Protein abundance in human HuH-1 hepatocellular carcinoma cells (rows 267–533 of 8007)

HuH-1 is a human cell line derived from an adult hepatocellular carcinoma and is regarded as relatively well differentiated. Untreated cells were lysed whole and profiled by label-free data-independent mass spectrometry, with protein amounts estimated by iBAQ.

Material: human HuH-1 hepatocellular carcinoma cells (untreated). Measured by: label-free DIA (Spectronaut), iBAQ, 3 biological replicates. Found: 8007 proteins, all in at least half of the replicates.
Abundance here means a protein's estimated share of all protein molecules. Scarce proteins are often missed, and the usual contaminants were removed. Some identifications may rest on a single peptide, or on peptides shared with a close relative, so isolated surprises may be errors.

Aldehyde dehydrogenase family 3 member A2 (ALDH3A2): 570 ppm; Proteasome subunit alpha type-1 (PSMA1): 570 ppm; Heterogeneous nuclear ribonucleoprotein A3 (HNRNPA3): 570 ppm; Pyruvate kinase PKLR (PKLR): 560 ppm; Aspartate aminotransferase, mitochondrial (GOT2): 560 ppm; T-complex protein 1 subunit eta (CCT7): 560 ppm; Calnexin (CANX): 550 ppm; Lamina-associated polypeptide 2, isoforms beta/gamma (TMPO): 550 ppm; Solute carrier family 25 member 3 (SLC25A3): 550 ppm.
ATP synthase F(0) complex subunit g, mitochondrial (ATP5MG): 550 ppm; Cytochrome c oxidase subunit 4 isoform 1, mitochondrial (COX4I1): 540 ppm; Staphylococcal nuclease domain-containing protein 1 (SND1): 540 ppm; Protein disulfide-isomerase A6 (PDIA6): 540 ppm; Splicing factor, proline- and glutamine-rich (SFPQ): 540 ppm; Nicotinamide phosphoribosyltransferase (NAMPT): 540 ppm; T-complex protein 1 subunit epsilon (CCT5): 530 ppm; Hsc70-interacting protein (ST13): 530 ppm; Large ribosomal subunit protein eL20 (RPL18A): 530 ppm.
Superoxide dismutase [Cu-Zn] (SOD1): 530 ppm; Tubulin beta-1 chain (TUBB1): 530 ppm; ATP-dependent RNA helicase DDX3X (DDX3X): 530 ppm; Endoplasmin (HSP90B1): 520 ppm; Transcription intermediary factor 1-beta (TRIM28): 520 ppm; Translationally-controlled tumor protein (TPT1): 520 ppm; ATP synthase F(0) complex subunit e, mitochondrial (ATP5ME): 520 ppm; Protein S100-A11 (S100A11): 520 ppm; Ras-related C3 botulinum toxin substrate 1 (RAC1): 510 ppm.
Acetyl-CoA acetyltransferase, mitochondrial (ACAT1): 510 ppm; Core histone macro-H2A.1 (MACROH2A1): 510 ppm; Heterogeneous nuclear ribonucleoprotein F (HNRNPF): 510 ppm; ATP synthase peripheral stalk subunit OSCP, mitochondrial (ATP5PO): 500 ppm; Thioredoxin reductase 1, cytoplasmic (TXNRD1): 500 ppm; Na(+)/H(+) exchange regulatory cofactor NHE-RF1 (NHERF1): 500 ppm; Signal recognition particle 9 kDa protein (SRP9): 490 ppm; Clathrin heavy chain 1 (CLTC): 490 ppm; 3-hydroxyacyl-CoA dehydrogenase type-2 (HSD17B10): 490 ppm.
Elongation factor Tu, mitochondrial (TUFM): 490 ppm; Actin-related protein 2/3 complex subunit 4 (ARPC4): 490 ppm; Ras GTPase-activating protein-binding protein 1 (G3BP1): 490 ppm; Adenylate kinase 4, mitochondrial (AK4): 490 ppm; Peptidyl-prolyl cis-trans isomerase FKBP3 (FKBP3): 480 ppm; Translocon-associated protein subunit delta (SSR4): 480 ppm; Annexin A4 (ANXA4): 480 ppm; Microtubule-associated protein RP/EB family member 1 (MAPRE1): 480 ppm; Acidic leucine-rich nuclear phosphoprotein 32 family member A (ANP32A): 480 ppm.
Regulator of chromosome condensation (RCC1): 480 ppm; Pterin-4-alpha-carbinolamine dehydratase (PCBD1): 470 ppm; Glutaredoxin-3 (GLRX3): 470 ppm; Keratin, type II cytoskeletal 7 (KRT7): 470 ppm; Proteasome subunit alpha type-5 (PSMA5): 460 ppm; Ras-related protein Rab-11A (RAB11A): 460 ppm; Proteasome activator complex subunit 1 (PSME1): 460 ppm; High mobility group protein B2 (HMGB2): 450 ppm; Eukaryotic translation initiation factor 4B (EIF4B): 450 ppm.
Hepatoma-derived growth factor (HDGF): 450 ppm; Neutral alpha-glucosidase AB (GANAB): 440 ppm; Proliferating cell nuclear antigen (PCNA): 440 ppm; Chromobox protein homolog 3 (CBX3): 440 ppm; Group XIIB secretory phospholipase A2-like protein (PLA2G12B): 430 ppm; High mobility group protein HMG-I/HMG-Y (HMGA1): 430 ppm; Nucleoside diphosphate kinase A (NME1): 430 ppm; Alcohol dehydrogenase 1C (ADH1C): 430 ppm; Bifunctional purine biosynthesis protein ATIC (ATIC): 430 ppm.
Small ribosomal subunit protein eS27 (RPS27): 430 ppm; Cathepsin D (CTSD): 420 ppm; Cytochrome c oxidase subunit 5B, mitochondrial (COX5B): 420 ppm; Lupus La protein (SSB): 420 ppm; X-ray repair cross-complementing protein 5 (XRCC5): 420 ppm; UMP-CMP kinase (CMPK1): 420 ppm; Cytochrome c oxidase subunit 6C (COX6C): 420 ppm; Ras-related protein Rab-10 (RAB10): 420 ppm; Ribosomal protein eL42-like (RPL36AL): 410 ppm.
SRA stem-loop-interacting RNA-binding protein, mitochondrial (SLIRP): 410 ppm; Beta-actin-like protein 2 (ACTBL2): 410 ppm; Malate dehydrogenase, cytoplasmic (MDH1): 410 ppm; Histone-binding protein RBBP4 (RBBP4): 410 ppm; Aldo-keto reductase family 1 member A1 (AKR1A1): 410 ppm; Spermidine synthase (SRM): 410 ppm; Fatty acid-binding protein 5 (FABP5): 400 ppm; ATP synthase F(1) complex subunit gamma, mitochondrial (ATP5F1C): 400 ppm; Ras-related protein Rap-1b (RAP1B): 400 ppm.
Actin, cytoplasmic 2 (ACTG1): 400 ppm; BolA-like protein 2 (BOLA2): 400 ppm; Eukaryotic translation initiation factor 2 subunit 1 (EIF2S1): 400 ppm; Serine/arginine-rich splicing factor 6 (SRSF6): 400 ppm; Transferrin receptor protein 1 (TFRC): 390 ppm; Bifunctional phosphoribosylaminoimidazole carboxylase/phosphoribosylaminoimidazole succinocarboxamide synthetase (PAICS): 390 ppm; Interleukin enhancer-binding factor 3 (ILF3): 390 ppm; ATP synthase F(0) complex subunit f, mitochondrial (ATP5MF): 390 ppm; Eukaryotic translation initiation factor 2 subunit 3 (EIF2S3): 390 ppm.
Ran-specific GTPase-activating protein (RANBP1): 390 ppm; Small ubiquitin-related modifier 2 (SUMO2): 390 ppm; Dolichyl-diphosphooligosaccharide--protein glycosyltransferase subunit 1 (RPN1): 380 ppm; Heterogeneous nuclear ribonucleoprotein L (HNRNPL): 380 ppm; Aldo-keto reductase family 1 member C2 (AKR1C2): 380 ppm; 14-3-3 protein gamma (YWHAG): 380 ppm; U1 small nuclear ribonucleoprotein 70 kDa (SNRNP70): 370 ppm; Heterogeneous nuclear ribonucleoprotein A/B (HNRNPAB): 370 ppm; Heat shock 70 kDa protein 4 (HSPA4): 370 ppm.
Eukaryotic translation initiation factor 3 subunit F (EIF3F): 370 ppm; Calreticulin (CALR): 370 ppm; Splicing factor U2AF 65 kDa subunit (U2AF2): 370 ppm; Alpha-actinin-1 (ACTN1): 370 ppm; Very long-chain specific acyl-CoA dehydrogenase, mitochondrial (ACADVL): 360 ppm; Flavin reductase (NADPH) (BLVRB): 360 ppm; Proteasome subunit beta type-2 (PSMB2): 360 ppm; Tubulin-specific chaperone A (TBCA): 360 ppm; SUMO-conjugating enzyme UBC9 (UBE2I): 360 ppm.
Moesin (MSN): 360 ppm; Synaptic vesicle membrane protein VAT-1 homolog (VAT1): 360 ppm; Small COPII coat GTPase SAR1A (SAR1A): 360 ppm; Actin-related protein 2/3 complex subunit 3 (ARPC3): 350 ppm; NADP-dependent malic enzyme (ME1): 350 ppm; Isocitrate dehydrogenase [NADP], mitochondrial (IDH2): 350 ppm; SERPINE1 mRNA-binding protein 1 (SERBP1): 350 ppm; Lactoylglutathione lyase (GLO1): 350 ppm; Proteasome subunit alpha type-4 (PSMA4): 350 ppm.
Histone H1.2 (H1-2): 350 ppm; Importin subunit beta-1 (KPNB1): 350 ppm; Eukaryotic translation initiation factor 3 subunit A (EIF3A): 350 ppm; Annexin A11 (ANXA11): 350 ppm; Low molecular weight phosphotyrosine protein phosphatase (ACP1): 340 ppm; Thioredoxin domain-containing protein 5 (TXNDC5): 340 ppm; Heterogeneous nuclear ribonucleoprotein D-like (HNRNPDL): 340 ppm; ADP-sugar pyrophosphatase (NUDT5): 340 ppm; Tumor protein D54 (TPD52L2): 340 ppm.
Protein disulfide-isomerase A4 (PDIA4): 340 ppm; ATP-dependent RNA helicase A (DHX9): 340 ppm; Nucleolar RNA helicase 2 (DDX21): 330 ppm; Ezrin (EZR): 330 ppm; 116 kDa U5 small nuclear ribonucleoprotein component (EFTUD2): 330 ppm; Proteasome subunit alpha type-6 (PSMA6): 330 ppm; Adenylate kinase 2, mitochondrial (AK2): 330 ppm; Nuclear pore complex protein Nup205 (NUP205): 320 ppm; F-actin-capping protein subunit alpha-1 (CAPZA1): 320 ppm.
Acetyl-CoA acetyltransferase, cytosolic (ACAT2): 320 ppm; Proteasome activator complex subunit 3 (PSME3): 320 ppm; ATP-citrate synthase (ACLY): 320 ppm; Xaa-Pro aminopeptidase 3 (XPNPEP3): 320 ppm; Trifunctional enzyme subunit beta, mitochondrial (HADHB): 320 ppm; Jupiter microtubule associated homolog 2 (JPT2): 320 ppm; Protein canopy homolog 2 (CNPY2): 320 ppm; Carbonyl reductase [NADPH] 3 (CBR3): 320 ppm; Actin-related protein 2 (ACTR2): 320 ppm.
Adenylyl cyclase-associated protein 1 (CAP1): 310 ppm; THO complex subunit 4 (ALYREF): 310 ppm; Interleukin enhancer-binding factor 2 (ILF2): 310 ppm; Eukaryotic translation initiation factor 4H (EIF4H): 310 ppm; Cysteine-rich protein 1 (CRIP1): 310 ppm; Myosin-9 (MYH9): 310 ppm; 26S proteasome regulatory subunit 10B (PSMC6): 310 ppm; Peptidyl-prolyl cis-trans isomerase FKBP4 (FKBP4): 310 ppm; Eukaryotic initiation factor 4A-III (EIF4A3): 310 ppm.
Sorbitol dehydrogenase (SORD): 310 ppm; Trifunctional enzyme subunit alpha, mitochondrial (HADHA): 310 ppm; Tropomyosin alpha-4 chain (TPM4): 310 ppm; Bromodomain adjacent to zinc finger domain protein 1A (BAZ1A): 300 ppm; Eukaryotic translation initiation factor 3 subunit B (EIF3B): 300 ppm; F-actin-capping protein subunit beta (CAPZB): 300 ppm; Proteasome subunit alpha type-2 (PSMA2): 300 ppm; Ubiquitin-like protein NEDD8 (NEDD8): 300 ppm; 26S proteasome non-ATPase regulatory subunit 11 (PSMD11): 300 ppm.
Obg-like ATPase 1 (OLA1): 300 ppm; Sulfiredoxin-1 (SRXN1): 290 ppm; Proteasome subunit beta type-6 (PSMB6): 290 ppm; Far upstream element-binding protein 1 (FUBP1): 290 ppm; Dynein light chain 1, cytoplasmic (DYNLL1): 290 ppm; Proteasome activator complex subunit 2 (PSME2): 290 ppm; Src substrate cortactin (CTTN): 290 ppm; Eukaryotic translation initiation factor 3 subunit G (EIF3G): 290 ppm; Programmed cell death protein 5 (PDCD5): 290 ppm.
Serine/arginine-rich splicing factor 9 (SRSF9): 290 ppm; Proteasome subunit beta type-1 (PSMB1): 290 ppm; Matrin-3 (MATR3): 290 ppm; Leucine-rich PPR motif-containing protein, mitochondrial (LRPPRC): 290 ppm; Dolichyl-diphosphooligosaccharide--protein glycosyltransferase 48 kDa subunit (DDOST): 290 ppm; 26S proteasome regulatory subunit 6A (PSMC3): 280 ppm; Nuclear transport factor 2 (NUTF2): 280 ppm; 26S proteasome regulatory subunit 7 (PSMC2): 280 ppm; Ubiquitin-conjugating enzyme E2 L3 (UBE2L3): 280 ppm.
Probable ATP-dependent RNA helicase DDX17 (DDX17): 280 ppm; Coiled-coil-helix-coiled-coil-helix domain-containing protein 2 (CHCHD2): 280 ppm; Eukaryotic translation initiation factor 1 (EIF1): 280 ppm; Superoxide dismutase [Mn], mitochondrial (SOD2): 280 ppm; Cystatin-B (CSTB): 280 ppm; UDP-glucuronosyltransferase 1A7 (UGT1A7): 280 ppm; 14-3-3 protein sigma (SFN): 280 ppm; RNA-splicing ligase RtcB homolog (RTCB): 280 ppm; Filamin-A (FLNA): 280 ppm.
Alpha-actinin-4 (ACTN4): 280 ppm; Elongation factor 1-alpha 2 (EEF1A2): 270 ppm; Actin-related protein 3 (ACTR3): 270 ppm; Activator of 90 kDa heat shock protein ATPase homolog 1 (AHSA1): 270 ppm; SAP domain-containing ribonucleoprotein (SARNP): 270 ppm; KH domain-containing, RNA-binding, signal transduction-associated protein 1 (KHDRBS1): 270 ppm; Heat shock protein 75 kDa, mitochondrial (TRAP1): 270 ppm; Protein HTATIP2 (HTATIP2): 270 ppm; 14-3-3 protein theta (YWHAQ): 270 ppm.
Thioredoxin-like protein 1 (TXNL1): 260 ppm; Endothelial differentiation-related factor 1 (EDF1): 260 ppm; Phosphoserine aminotransferase (PSAT1): 260 ppm; Lysine--tRNA ligase (KARS1): 260 ppm; Eukaryotic translation initiation factor 3 subunit I (EIF3I): 260 ppm; Protein CDV3 homolog (CDV3): 260 ppm; Costars family protein ABRACL (ABRACL): 260 ppm; ATP synthase peripheral stalk subunit d, mitochondrial (ATP5PD): 260 ppm; Lamin-B1 (LMNB1): 260 ppm.
3-beta-hydroxysteroid-Delta(8),Delta(7)-isomerase (EBP): 260 ppm; Arginine--tRNA ligase, cytoplasmic (RARS1): 250 ppm; Calcyclin-binding protein (CACYBP): 250 ppm; Pre-mRNA-processing factor 19 (PRPF19): 250 ppm; 26S proteasome regulatory subunit 8 (PSMC5): 250 ppm; 28 kDa heat- and acid-stable phosphoprotein (PDAP1): 250 ppm; Glycine amidinotransferase, mitochondrial (GATM): 250 ppm; Mitochondrial import receptor subunit TOM22 homolog (TOMM22): 250 ppm; Cytochrome b-c1 complex subunit 1, mitochondrial (UQCRC1): 250 ppm.
Aldehyde dehydrogenase, dimeric NADP-preferring (ALDH3A1): 250 ppm; Xaa-Pro dipeptidase (PEPD): 250 ppm; Calponin-3 (CNN3): 250 ppm; ELAV-like protein 1 (ELAVL1): 240 ppm; Ubiquitin carboxyl-terminal hydrolase 14 (USP14): 240 ppm; Coatomer subunit delta (ARCN1): 240 ppm; WD repeat-containing protein 1 (WDR1): 240 ppm; Protein arginine N-methyltransferase 1 (PRMT1): 240 ppm; Small nuclear ribonucleoprotein-associated proteins B and B' (SNRPB): 240 ppm.
Eukaryotic translation initiation factor 3 subunit D (EIF3D): 240 ppm; RuvB-like 1 (RUVBL1): 240 ppm; Eukaryotic translation initiation factor 3 subunit J (EIF3J): 240 ppm; Sodium/potassium-transporting ATPase subunit alpha-1 (ATP1A1): 240 ppm; ADP-ribosylation factor 4 (ARF4): 240 ppm; Coatomer subunit zeta-1 (COPZ1): 240 ppm; C-1-tetrahydrofolate synthase, cytoplasmic (MTHFD1): 230 ppm; Splicing factor 1 (SF1): 230 ppm; NADPH--cytochrome P450 reductase (POR): 230 ppm.
Galactokinase (GALK1): 230 ppm; Stathmin (STMN1): 230 ppm; Enhancer of rudimentary homolog (ERH): 230 ppm; RNA-binding protein 3 (RBM3): 230 ppm; Proteasome subunit beta type-3 (PSMB3): 230 ppm; Alcohol dehydrogenase class-3 (ADH5): 230 ppm; Translocon-associated protein subunit alpha (SSR1): 230 ppm; Transformer-2 protein homolog beta (TRA2B): 230 ppm; Ubiquitin-conjugating enzyme E2 D2 (UBE2D2): 230 ppm.
Aspartate aminotransferase, cytoplasmic (GOT1): 230 ppm; Exportin-2 (CSE1L): 230 ppm; Calcineurin B homologous protein 1 (CHP1): 230 ppm; Asparagine--tRNA ligase, cytoplasmic (NARS1): 230 ppm; U2 small nuclear ribonucleoprotein A' (SNRPA1): 230 ppm; Nucleosome assembly protein 1-like 4 (NAP1L4): 220 ppm; Flap endonuclease 1 (FEN1): 220 ppm; Ribonuclease inhibitor (RNH1): 220 ppm; RNA-binding protein 14 (RBM14): 220 ppm.
Hsp90 co-chaperone Cdc37 (CDC37): 220 ppm; Glutamate--cysteine ligase catalytic subunit (GCLC): 220 ppm; Glucosidase 2 subunit beta (PRKCSH): 220 ppm; 26S proteasome regulatory subunit 4 (PSMC1): 220 ppm; NHP2-like protein 1 (SNU13): 220 ppm; Glutamine--tRNA ligase (QARS1): 220 ppm; Eukaryotic translation initiation factor 2 subunit 2 (EIF2S2): 220 ppm; U2 snRNP-associated SURP motif-containing protein (U2SURP): 220 ppm; Eukaryotic translation initiation factor 3 subunit C (EIF3C): 220 ppm.
Spectrin beta chain, non-erythrocytic 1 (SPTBN1): 220 ppm; Protein-L-isoaspartate(D-aspartate) O-methyltransferase (PCMT1): 220 ppm; Quinone oxidoreductase (CRYZ): 220 ppm; Glucosamine 6-phosphate N-acetyltransferase (GNPNAT1): 220 ppm; Splicing factor U2AF 35 kDa subunit (U2AF1): 220 ppm; Serine/threonine-protein phosphatase 2A 65 kDa regulatory subunit A alpha isoform (PPP2R1A): 220 ppm.